# PF3D7_0813000 – Uncharacterized protein, Plasmodium falciparum

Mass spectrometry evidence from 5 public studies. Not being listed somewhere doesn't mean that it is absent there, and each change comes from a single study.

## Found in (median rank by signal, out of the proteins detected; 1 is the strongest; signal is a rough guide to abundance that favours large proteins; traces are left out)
  cultured cells (Plasmodium falciparum with Homo sapiens); rank 530 of 2500 (1 study)
  gametocytes; rank 1000 of 4300 (1 study)
  cultured cells; rank 1400 of 3800 (2 studies, 1300 to 1500)
  asexual blood stage (Plasmodium falciparum with Homo sapiens); rank 3100 of 5900 (1 study)

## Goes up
  GID2 knockout vs wild type [Plasmodium falciparum parasites in cultured human red blood cells, whole cell lysate]: 3× (n=5)
  DPL deletion vs wild type, day 9 [Plasmodium falciparum IGP2 gametocytes in cultured human red blood cells]: 1.6× (n=4)

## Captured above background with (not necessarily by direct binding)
  PhIL1-BirA-GFP with biotin vs wild-type 3D7 with biotin [streptavidin pull-downs from Plasmodium falciparum PfPhIL1-BirA-GFP blood-stage parasites vs streptavidin pull-downs from Plasmodium falciparum 3D7 blood-stage parasites]: 3.2× (n=2)